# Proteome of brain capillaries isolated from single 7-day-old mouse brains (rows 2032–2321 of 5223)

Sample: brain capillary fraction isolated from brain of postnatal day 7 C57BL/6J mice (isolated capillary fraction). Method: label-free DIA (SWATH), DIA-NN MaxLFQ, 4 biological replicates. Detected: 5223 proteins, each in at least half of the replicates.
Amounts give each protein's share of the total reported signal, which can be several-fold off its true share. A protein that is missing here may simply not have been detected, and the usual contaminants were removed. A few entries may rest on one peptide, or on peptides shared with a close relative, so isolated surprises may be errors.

| Gene | Description | Abundance (ppm) |
| --- | --- | --- |
| Cthrc1 | Collagen triple helix repeat-containing protein 1 | 40 |
| Mrpl37 | Large ribosomal subunit protein mL37 | 40 |
| Epb41l1 | Band 4.1-like protein 1 | 40 |
| Mylk2 | Myosin light chain kinase 2, skeletal/cardiac muscle | 40 |
| Hsph1 | Heat shock protein 105 kDa | 40 |
| Ephb3/Ephb4/Ephb2/… | Ephrin type-B receptor 3 | 40 |
| Fnbp1l | Formin-binding protein 1-like | 40 |
| Pip5k1c | Phosphatidylinositol 4-phosphate 5-kinase type-1 gamma | 40 |
| Etf1 | Eukaryotic peptide chain release factor subunit 1 | 40 |
| Tagln2 | Transgelin-2 | 40 |
| Iqsec3/Iqsec2/Iqsec1 | IQ motif and SEC7 domain-containing protein 3 | 39 |
| Grm3 | Metabotropic glutamate receptor 3 | 39 |
| Hccs | Holocytochrome c-type synthase | 39 |
| Mrpl46 | Large ribosomal subunit protein mL46 | 39 |
| Rab11fip5 | Rab11 family-interacting protein 5 | 39 |
| Mt-Cyb | Cytochrome b | 39 |
| Arhgap1 | Rho GTPase-activating protein 1 | 39 |
| Nop2 | 28S rRNA (cytosine-C(5))-methyltransferase | 39 |
| Prrc1 | Protein PRRC1 | 39 |
| Atp9a | Probable phospholipid-transporting ATPase IIA | 39 |
| Sec23ip | SEC23-interacting protein | 39 |
| G6pc3 | Glucose-6-phosphatase 3 | 39 |
| Tnxb | Tenascin XB | 39 |
| Uroc1 | Urocanate hydratase | 39 |
| Mrpl28 | Large ribosomal subunit protein bL28m | 39 |
| Fndc3a | Fibronectin type-III domain-containing protein 3A | 39 |
| Agpat5 | 1-acyl-sn-glycerol-3-phosphate acyltransferase epsilon | 39 |
| Stx1b | Syntaxin-1B | 39 |
| Itpr2 | Inositol 1,4,5-trisphosphate-gated calcium channel ITPR2 | 39 |
| Ethe1 | Persulfide dioxygenase ETHE1, mitochondrial | 39 |
| Galnt2 | Polypeptide N-acetylgalactosaminyltransferase 2 | 39 |
| Wdr18 | WD repeat-containing protein 18 | 39 |
| Slc7a2 | Cationic amino acid transporter 2 | 39 |
| Oxsr1 | Serine/threonine-protein kinase OSR1 | 39 |
| Psmd6 | 26S proteasome non-ATPase regulatory subunit 6 | 39 |
| Dnajb12 | DnaJ homolog subfamily B member 12 | 39 |
| Fads3 | Fatty acid desaturase 3 | 39 |
| Asph | Aspartyl/asparaginyl beta-hydroxylase | 39 |
| Iqsec2/Iqsec1 | IQ motif and SEC7 domain-containing protein 2 | 39 |
| Gns | N-acetylglucosamine-6-sulfatase | 39 |
| Ythdf2 | YTH domain-containing family protein 2 | 39 |
| Mgat2 | Alpha-1,6-mannosyl-glycoprotein 2-beta-N-acetylglucosaminyltransferase | 39 |
| Clpx | ATP-dependent clpX-like chaperone, mitochondrial | 38 |
| Adam15 | Disintegrin and metalloproteinase domain-containing protein 15 | 38 |
| Rbm22 | Pre-mRNA-splicing factor RBM22 | 38 |
| Kidins220 | Kinase D-interacting substrate 220 | 38 |
| Gorasp2 | Golgi reassembly-stacking protein 2 | 38 |
| Ahctf1 | Protein ELYS | 38 |
| Slc25a51 | Mitochondrial nicotinamide adenine dinucleotide transporter SLC25A51 | 38 |
| Pakap | PALM2-AKAP2 fusion protein | 38 |
| Hnrnpll | Heterogeneous nuclear ribonucleoprotein L-like | 38 |
| Ablim1 | Actin-binding LIM protein 1 | 38 |
| Mrpl3 | Large ribosomal subunit protein uL3m | 38 |
| Cdc16 | Cell division cycle protein 16 homolog | 38 |
| Aldh7a1 | Alpha-aminoadipic semialdehyde dehydrogenase | 38 |
| Mospd1 | Motile sperm domain-containing protein 1 | 38 |
| H2-L | H-2 class I histocompatibility antigen, L-D alpha chain | 38 |
| S1pr1 | Sphingosine 1-phosphate receptor 1 | 38 |
| Rbm6 | RNA-binding motif protein 6 | 38 |
| Mov10 | Putative helicase MOV-10 | 38 |
| Cdk11b | Cyclin-dependent kinase 11B | 38 |
| Lman2l | VIP36-like protein | 38 |
| Dpagt1 | UDP-N-acetylglucosamine--dolichyl-phosphate N-acetylglucosaminephosphotransferase | 38 |
| Cpsf7 | Cleavage and polyadenylation specificity factor subunit 7 | 38 |
| Smap1 | Stromal membrane-associated protein 1 | 38 |
| Drap1 | Dr1-associated corepressor | 38 |
| Camk2a/Camk2b/Camk2d/… | Calcium/calmodulin-dependent protein kinase type II subunit alpha | 38 |
| Rflnb | Refilin-B | 38 |
| Lig3 | DNA ligase 3 | 38 |
| Pfkfb2 | 6-phosphofructo-2-kinase/fructose-2,6-bisphosphatase 2 | 38 |
| Atl1 | Atlastin-1 | 38 |
| Exosc2 | Exosome complex component RRP4 | 38 |
| Itgb7 | Integrin beta-7 | 38 |
| Emd | Emerin | 38 |
| Pdk1 | [Pyruvate dehydrogenase (acetyl-transferring)] kinase isozyme 1, mitochondrial | 38 |
| Psmb5 | Proteasome subunit beta type-5 | 38 |
| Map6 | Microtubule-associated protein 6 | 38 |
| Csde1 | Cold shock domain-containing protein E1 | 38 |
| Ptcd3 | Small ribosomal subunit protein mS39 | 38 |
| Psmd1 | 26S proteasome non-ATPase regulatory subunit 1 | 38 |
| Mrpl49 | Large ribosomal subunit protein mL49 | 37 |
| Strip1 | Striatin-interacting protein 1 | 37 |
| Mrpl43 | Large ribosomal subunit protein mL43 | 37 |
| Snap47 | Synaptosomal-associated protein 47 | 37 |
| Cybc1 | Cytochrome b-245 chaperone 1 | 37 |
| Mgst1 | Microsomal glutathione S-transferase 1 | 37 |
| Mylk | Myosin light chain kinase, smooth muscle | 37 |
| Acot2 | Acyl-coenzyme A thioesterase 2, mitochondrial | 37 |
| Api5 | Apoptosis inhibitor 5 | 37 |
| Eif4e | Eukaryotic translation initiation factor 4E | 37 |
| Csnk1d/Csnk1e | Casein kinase I isoform delta | 37 |
| Cend1 | Cell cycle exit and neuronal differentiation protein 1 | 37 |
| Skic8 | Superkiller complex protein 8 | 37 |
| Srrm1 | Serine/arginine repetitive matrix protein 1 | 37 |
| Ctcf | Transcriptional repressor CTCF | 37 |
| Snx9 | Sorting nexin-9 | 37 |
| Gstk1 | Glutathione S-transferase kappa 1 | 37 |
| Sh3glb2/Sh3glb1 | Endophilin-B2 | 37 |
| Rims1 | Regulating synaptic membrane exocytosis protein 1 | 37 |
| Pes1 | Pescadillo homolog | 37 |
| Abcb8 | Mitochondrial potassium channel ATP-binding subunit | 37 |
| Rae1 | mRNA export factor | 37 |
| Sgta | Small glutamine-rich tetratricopeptide repeat-containing protein alpha | 37 |
| Smad2 | Mothers against decapentaplegic homolog 2 | 37 |
| 2410002F23Rik | RIKEN cDNA 2410002F23 gene | 37 |
| Taok2 | Serine/threonine-protein kinase TAO2 | 37 |
| Fras1 | Extracellular matrix organizing protein FRAS1 | 37 |
| Atp13a5 | Probable cation-transporting ATPase 13A5 | 37 |
| Cacna2d1 | Voltage-dependent calcium channel subunit alpha-2/delta-1 | 37 |
| Psmc4 | 26S proteasome regulatory subunit 6B | 37 |
| Nifk | MKI67 FHA domain-interacting nucleolar phosphoprotein | 37 |
| Abhd2 | Monoacylglycerol lipase ABHD2 | 37 |
| Dbi | Acyl-CoA-binding protein | 37 |
| Psmc5 | 26S proteasome regulatory subunit 8 | 37 |
| Fads2 | Acyl-CoA 6-desaturase | 37 |
| Taf15 | TAF15 RNA polymerase II, TATA box binding protein (TBP)-associated factor | 37 |
| Mrps22 | Small ribosomal subunit protein mS22 | 37 |
| Trappc6b | Trafficking protein particle complex subunit 6B | 37 |
| Sbf1 | Myotubularin-related protein 5 | 37 |
| Ufm1 | Ubiquitin-fold modifier 1 | 36 |
| Iqsec1 | IQ motif and SEC7 domain-containing protein 1 | 36 |
| Cc2d1a | Coiled-coil and C2 domain-containing protein 1A | 36 |
| Mrpl44 | Large ribosomal subunit protein mL44 | 36 |
| Endog | Endonuclease G, mitochondrial | 36 |
| Sec16a | Protein transport protein Sec16A | 36 |
| Lnpep | Leucyl-cystinyl aminopeptidase | 36 |
| Dnmt1 | DNA (cytosine-5)-methyltransferase 1 | 36 |
| Ptprb | Receptor-type tyrosine-protein phosphatase beta | 36 |
| Slc40a1 | Ferroportin | 36 |
| Ace | Angiotensin-converting enzyme | 36 |
| Hdlbp | Vigilin | 36 |
| Jup | Junction plakoglobin | 36 |
| Dr1 | Protein Dr1 | 36 |
| Pdia5 | Protein disulfide-isomerase A5 | 36 |
| Msmo1 | Methylsterol monooxygenase 1 | 36 |
| Ptbp3 | Polypyrimidine tract-binding protein 3 | 36 |
| Rbm15 | RNA-binding protein 15 | 36 |
| Celf1/Celf2 | CUGBP Elav-like family member 1 | 36 |
| Gnb5 | Guanine nucleotide-binding protein subunit beta-5 | 36 |
| Dram2 | DNA damage-regulated autophagy modulator protein 2 | 36 |
| Ahcyl1 | S-adenosylhomocysteine hydrolase-like protein 1 | 36 |
| Gria2 | Glutamate receptor 2 | 36 |
| Cuta | Protein CutA | 36 |
| Lypla1 | Acyl-protein thioesterase 1 | 36 |
| Polr2l | DNA-directed RNA polymerases I, II, and III subunit RPABC5 | 36 |
| Trip12 | E3 ubiquitin-protein ligase TRIP12 | 36 |
| Camlg | Guided entry of tail-anchored proteins factor CAMLG | 36 |
| Ptgfrn | Prostaglandin F2 receptor negative regulator | 36 |
| Cxcl12 | Stromal cell-derived factor 1 | 36 |
| Lyn | Tyrosine-protein kinase Lyn | 36 |
| Nup35 | Nucleoporin NUP35 | 36 |
| Grb2 | Growth factor receptor-bound protein 2 | 36 |
| Kras/Hras | GTPase KRas | 36 |
| Bud31 | Protein BUD31 homolog | 36 |
| Egfl8 | Epidermal growth factor-like protein 8 | 36 |
| Psmd7 | 26S proteasome non-ATPase regulatory subunit 7 | 36 |
| Cbr4 | 3-oxoacyl-[acyl-carrier-protein] reductase | 36 |
| Fech | Ferrochelatase, mitochondrial | 36 |
| Zic2 | Zinc finger protein ZIC 2 | 36 |
| Ythdc1 | YTH domain-containing protein 1 | 36 |
| Mrps5 | Small ribosomal subunit protein uS5m | 36 |
| Mrps30 | Large ribosomal subunit protein mL65 | 36 |
| Dap3 | Small ribosomal subunit protein mS29 | 36 |
| Psmd2 | 26S proteasome non-ATPase regulatory subunit 2 | 36 |
| Utp15 | U3 small nucleolar RNA-associated protein 15 homolog | 36 |
| Daam2 | Disheveled-associated activator of morphogenesis 2 | 36 |
| Dpep1 | Dipeptidase 1 | 36 |
| Rftn1 | Raftlin | 36 |
| Maz | Myc-associated zinc finger protein | 36 |
| Lcp1 | Plastin-2 | 36 |
| Cnot1 | CCR4-NOT transcription complex subunit 1 | 36 |
| Hmgb3 | High mobility group protein B3 | 36 |
| Rars1 | Arginine--tRNA ligase, cytoplasmic | 35 |
| Slc39a10 | Zinc transporter ZIP10 | 35 |
| Prkra | Interferon-inducible double-stranded RNA-dependent protein kinase activator A | 35 |
| Mrps9 | Small ribosomal subunit protein uS9m | 35 |
| Cadps | Calcium-dependent secretion activator 1 | 35 |
| Mrpl14 | Large ribosomal subunit protein uL14m | 35 |
| Hnrnph3 | Heterogeneous nuclear ribonucleoprotein H3 | 35 |
| Polr2e | DNA-directed RNA polymerases I, II, and III subunit RPABC1 | 35 |
| Ehd4 | EH domain-containing protein 4 | 35 |
| Kgd4 | Alpha-ketoglutarate dehydrogenase component 4 | 35 |
| Ikbip | Inhibitor of nuclear factor kappa-B kinase-interacting protein | 35 |
| Manba | Beta-mannosidase | 35 |
| Impdh2 | Inosine-5'-monophosphate dehydrogenase 2 | 35 |
| Apcdd1 | Protein APCDD1 | 35 |
| Cpsf1 | Cleavage and polyadenylation specificity factor subunit 1 | 35 |
| Tmem163 | Transmembrane protein 163 | 35 |
| Bnip1 | Vesicle transport protein SEC20 | 35 |
| Gars1 | Glycine--tRNA ligase | 35 |
| Snta1 | Alpha-1-syntrophin | 35 |
| Ahi1 | Jouberin | 35 |
| Sorbs3 | Vinexin | 35 |
| Rab12 | Ras-related protein Rab-12 | 35 |
| Fam3c | Protein FAM3C | 35 |
| Ap3s1 | AP-3 complex subunit sigma-1 | 35 |
| Dmac1 | Distal membrane-arm assembly complex protein 1 | 35 |
| Ube2m | NEDD8-conjugating enzyme Ubc12 | 35 |
| Exoc7 | Exocyst complex component 7 | 35 |
| Ddah1 | N(G),N(G)-dimethylarginine dimethylaminohydrolase 1 | 35 |
| Ppp2ca | Serine/threonine-protein phosphatase 2A catalytic subunit alpha isoform | 35 |
| Trrap | Transformation/transcription domain-associated protein | 35 |
| Camk2d | Calcium/calmodulin-dependent protein kinase type II subunit delta | 35 |
| Cbr1 | Carbonyl reductase [NADPH] 1 | 35 |
| Npepps | Puromycin-sensitive aminopeptidase | 35 |
| Rhot2 | Mitochondrial Rho GTPase 2 | 35 |
| Golga7 | Golgin subfamily A member 7 | 35 |
| Ppa2 | Inorganic pyrophosphatase 2, mitochondrial | 35 |
| Pwp2 | Periodic tryptophan protein 2 homolog | 35 |
| Slco1a4 | Solute carrier organic anion transporter family member 1A4 | 35 |
| Snx6 | Sorting nexin-6 | 35 |
| Ccdc141 | Coiled-coil domain-containing protein 141 | 35 |
| Stx6 | Syntaxin-6 | 35 |
| Kank3 | KN motif and ankyrin repeat domain-containing protein 3 | 34 |
| Atp6v0a2/Atp6v0a1 | V-type proton ATPase 116 kDa subunit a 2 | 34 |
| Oxa1l | Mitochondrial inner membrane protein OXA1L | 34 |
| Ppox | Protoporphyrinogen oxidase | 34 |
| Pdcd10 | Programmed cell death protein 10 | 34 |
| Dagla | Diacylglycerol lipase-alpha | 34 |
| Rars2 | Probable arginine--tRNA ligase, mitochondrial | 34 |
| Kars1 | Lysine--tRNA ligase | 34 |
| Galnt1 | Polypeptide N-acetylgalactosaminyltransferase 1 | 34 |
| Dnajc6 | Auxilin | 34 |
| RtcA | RNA 3'-terminal phosphate cyclase | 34 |
| Syngr2 | Synaptogyrin-2 | 34 |
| Nars1 | Asparagine--tRNA ligase, cytoplasmic | 34 |
| Mrps27 | Small ribosomal subunit protein mS27 | 34 |
| Nfyc | Nuclear transcription factor Y subunit gamma | 34 |
| Epb41l3 | Band 4.1-like protein 3 | 34 |
| Dock9 | Dedicator of cytokinesis protein 9 | 34 |
| Opa3 | Optic atrophy 3 protein homolog | 34 |
| Slc2a3 | Solute carrier family 2, facilitated glucose transporter member 3 | 34 |
| Stip1 | Stress-induced-phosphoprotein 1 | 34 |
| Acox3 | Peroxisomal acyl-coenzyme A oxidase 3 | 34 |
| Gadd45gip1 | Large ribosomal subunit protein mL64 | 34 |
| Srgap2 | SLIT-ROBO Rho GTPase-activating protein 2 | 34 |
| Yipf5 | Protein YIPF5 | 34 |
| Sec24b | Sec24-related gene family, member B (S. cerevisiae) | 34 |
| Sys1 | Protein SYS1 homolog | 34 |
| Las1l | Ribosomal biogenesis protein LAS1L | 34 |
| Psd | PH and SEC7 domain-containing protein 1 | 34 |
| Atp2c1 | Calcium-transporting ATPase type 2C member 1 | 34 |
| Utp4 | U3 small nucleolar RNA-associated protein 4 homolog | 34 |
| Pacsin1 | Protein kinase C and casein kinase substrate in neurons protein 1 | 34 |
| Mpst | 3-mercaptopyruvate sulfurtransferase | 34 |
| Rab21 | Ras-related protein Rab-21 | 34 |
| Dbnl | Drebrin-like protein | 34 |
| Csnk1g1 | Casein kinase I isoform gamma-1 | 34 |
| Pgls | 6-phosphogluconolactonase | 34 |
| Gk | Glycerol kinase | 34 |
| Ncbp1 | Nuclear cap-binding protein subunit 1 | 34 |
| Mmab | Corrinoid adenosyltransferase MMAB | 34 |
| Cd2ap | CD2-associated protein | 34 |
| Mtmr2 | Phosphatidylinositol-3,5-bisphosphate 3-phosphatase MTMR2 | 34 |
| Utp18 | U3 small nucleolar RNA-associated protein 18 homolog | 34 |
| Copg1 | Coatomer subunit gamma-1 | 34 |
| Gcn1 | Stalled ribosome sensor GCN1 | 34 |
| Casp3 | Caspase-3 | 33 |
| Tamm41 | Phosphatidate cytidylyltransferase, mitochondrial | 33 |
| Dnaja1 | DnaJ homolog subfamily A member 1 | 33 |
| Klc1 | Kinesin light chain 1 | 33 |
| Mrpl53 | Large ribosomal subunit protein mL53 | 33 |
| Ptk7 | Inactive tyrosine-protein kinase 7 | 33 |
| Yes1 | Tyrosine-protein kinase Yes | 33 |
| Zfr | Zinc finger RNA-binding protein | 33 |
| Emg1 | Ribosomal RNA small subunit methyltransferase NEP1 | 33 |
| Srp72 | Signal recognition particle subunit SRP72 | 33 |
| Timm29 | Mitochondrial import inner membrane translocase subunit Tim29 | 33 |
| Kdsr | 3-ketodihydrosphingosine reductase | 33 |
| Ano1 | Anoctamin-1 | 33 |
| Gsr | Glutathione reductase, mitochondrial | 33 |
| Rhou | Rho-related GTP-binding protein RhoU | 33 |
| Ftl1 | Ferritin light chain 1 | 33 |
| Serinc3 | Serine incorporator 3 | 33 |
| Syn3 | Synapsin-3 | 33 |
| Pdpr | Pyruvate dehydrogenase phosphatase regulatory subunit, mitochondrial | 33 |
| Nup37 | Nucleoporin Nup37 | 33 |
| St13 | Hsc70-interacting protein | 33 |
| Hspa4l/Hspa4/Hsph1 | Heat shock 70 kDa protein 4L | 33 |
| Wrnip1 | ATPase WRNIP1 | 33 |
| Bag2 | BAG family molecular chaperone regulator 2 | 33 |
| Smap2 | Stromal membrane-associated protein 2 | 33 |
| Ecsit | Evolutionarily conserved signaling intermediate in Toll pathway, mitochondrial | 33 |
| Stx7 | Syntaxin-7 | 33 |
| Mtres1 | Mitochondrial transcription rescue factor 1 | 33 |
| Crat | Carnitine O-acetyltransferase | 33 |
| Rasgrp2 | RAS guanyl-releasing protein 2 | 33 |
| Gnl3 | Guanine nucleotide-binding protein-like 3 | 33 |
| Gucy1b1 | Guanylate cyclase soluble subunit beta-1 | 33 |
| Srcin1 | SRC kinase signaling inhibitor 1 | 33 |